## Metabolites in human HEK293T cells with reconstituted ChREBP-MLX expressing GFP

HEK293T human embryonic kidney cells were engineered to carry the glucose-sensing transcription factor ChREBP together with its partner MLX. They were then transfected with green fluorescent protein as a control, and polar metabolites were extracted in cold methanol 48 hours later. ChREBP is thought to respond to sugar-phosphate intermediates such as glycerol 3-phosphate, which is why glycolytic and glycerol-phosphate metabolites are of interest here.

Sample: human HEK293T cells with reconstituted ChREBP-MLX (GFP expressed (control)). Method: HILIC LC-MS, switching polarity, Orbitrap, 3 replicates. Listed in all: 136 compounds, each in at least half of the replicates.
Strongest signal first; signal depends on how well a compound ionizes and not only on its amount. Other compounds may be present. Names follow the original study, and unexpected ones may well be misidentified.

Creatine; Lactic acid or Glyceraldehyde; Isoleucine; Betaine; Glutamine; Choline; Pyroglutamic acid; CAR 2:0; Alanine; GABA; Lysine; Glutathione; Glutamic acid; Acetylserine; N-Acetylaspartic acid.
Methylthioadenosine; Pantothenic acid; CAR 5:0; UDP-N-acetylglucosamine or UDP-N-acetylgalactosamine; Creatinine; S-Adenosylmethionine; 3-Methyl-2-oxovaleric acid or 4-Methyl-2-oxovaleric acid; Tryptophan; Pyridoxal; trans-4-Hydroxyproline or cis-4-Hydroxyproline; Dimethylarginine; Adenine; Histidine; N-Acetylcysteine; CAR 5:0;OH.
CAR 6:0; CAR 5:1; 2-Oxoglutaric acid; Phenylalanine; Malic acid; Hypotaurine; Cytosine; Cystathionine; Fumaric acid; Aspartic acid; myo-Inositol; Glycerol 3-phosphate; Glutathione disulfide; N-Acetylalanine; N-Acetylglutamic acid.
Phosphocreatine; Asparagine; Uric acid; Adenosine; 3-Hydroxy-3-methylglutaric acid; Lactoylvaline; AMP or dGMP; Lactoylphenylalanine; ADP; Pyruvic acid; O-Succinylhomoserine; Dihydroorotic acid; Glycine; Hypoxanthine; Cysteinylglycine.
N-Acetylglucosamine or N-Acetylgalactosamine; Isobutyric acid or Butyric acid or Acetoin; Pipecolic acid; Phosphorylcholine; Xanthine; UTP; Serine; Trigonelline; 4-Acetamidobutanoic acid; Methionine; Arginine; Xylose or Arabinose or Lyxose; Urocanic acid; Dihydroxyacetone phosphate; Cytidine.
Allantoin; Methionine sulfoxide; GTP; NADH; 2-Hydroxyglutaric acid; Succinic acid; Dihydrobiopterin; Imidazoleacetic acid; N-Acetylglycine; Glucose 6-phosphate; Lactoyltyrosine; UDP-glucuronic acid; Coenzyme A; UMP; CTP.
Hippuric acid; Cysteinesulfinic acid; Carbamoylaspartic acid; N-Formylmethionine; Tartaric acid; N-Acetylserotonin; CAR 14:0; Riboflavin; Kynurenine; GDP-mannose; Glycerol; Threitol or Erythritol; S-Lactoylglutathione; Sedoheptulose 1,7-bisphosphate; Inosine.
Glyceraldehyde 3-phosphate; Azelaic acid; Ornithine; CDP; 5-Methylcytidine; Aminoadipic acid; Xylitol or Ribitol or Arabitol; Ribose 5-phosphate; GMP; Citrulline; Acetyl-CoA; 6-Phosphogluconic acid; Orotic acid; IMP; CAR 18:0.
CAR 16:1; S-Adenosylhomocysteine; Suberic acid; TMP; CAR 14:1; PRPP; Thymidine; Phosphoenolpyruvic acid; Xanthosine; Carnosine; Phosphonoacetic acid; Glucosamine or Mannosamine; dCTP; ADP-ribose; dUMP.
Cysteic acid.

Creatine gives the largest signal, followed by an unresolved lactic acid or glyceraldehyde feature, isoleucine, betaine, glutamine and choline, with acetylcarnitine also near the top. Raw intensities also depend on how readily each compound ionizes, so ranks across different compounds are only a rough guide to their relative amounts.